# Homo sapiens Homeobox protein CDX-2 (CDX2) [Q99626]

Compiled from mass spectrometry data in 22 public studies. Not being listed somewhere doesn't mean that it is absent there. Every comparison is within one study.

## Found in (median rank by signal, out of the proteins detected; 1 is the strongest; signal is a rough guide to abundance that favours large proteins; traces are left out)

Ewing sarcoma cells — rank 1900 of 7300 (1 study)
jejunal enterocytes — rank 2700 of 6200 (1 study)
GP2d cells — rank 2900 of 6200 (1 study)
HEK293 Flp-In cells — rank 3400 of 8400 (1 study)
colon organoids — rank 3700 of 7500 (1 study)
DLD-1 cells — rank 4300 of 9300 (2 studies, 3900 to 4600)
Caco-2 cells (Homo sapiens with Severe acute respiratory syndrome coronavirus 2) — rank 3400 of 5100 (2 studies, 3200 to 3500)
colon goblet cells — rank 3900 of 6800 (1 study)
LS180 cells — rank 5100 of 11000 (1 study)
transplanted colon organoids — rank 4100 of 6700 (1 study)
colorectal tumor — rank 5200 of 10000 (1 study)
LS1034 cells — rank 4600 of 7900 (1 study)
jejunal mucosa — rank 4100 of 6400 (1 study)
Flp-In 293 cells — rank 4600 of 7700 (1 study)
intestinal organoid monolayers (Homo sapiens with microbial community) — rank 4300 of 6300 (1 study)
Huh7 cells — rank 4800 of 6900 (1 study)
SW1463 cells — rank 5500 of 8600 (1 study)
T-REx-293 cells — rank 6100 of 8900 (1 study)
SNU-C5 cells (Homo sapiens with Escherichia coli) — rank 6300 of 9100 (1 study)

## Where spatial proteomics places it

nucleus — HEK293 cells

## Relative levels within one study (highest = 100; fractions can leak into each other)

large intestine cancer cell lines 100, pleura cancer cell lines 5
NALM-16 cells 100, P30-OHKUBO cells 16, P12-ICHIKAWA cells 14, 697 cells 13, down to CCRF-SB cells 9

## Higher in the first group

human jejunal enteroids derived from adult stem cells | apical-out suspension culture vs Matrigel culture, both in differentiation medium for 6 days | 4-fold (n=4)

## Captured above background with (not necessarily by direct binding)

streptavidin pull-downs of biotinylated proteins from human HEK293T cells | N-terminal BirA-PAX3-FOXO1 proximity labelling vs BirA alone | quantified only in N-BirA PAX3-FOXO1 (n=4)
streptavidin-bead pull-downs from human HEK293T cell lysate | nucleosome pull-down vs empty beads | 52-fold (n=3)
streptavidin-bead pull-downs from human HEK293T cell lysate | chromatosome (unmodified H1.2) pull-down vs empty beads | 33-fold (n=3)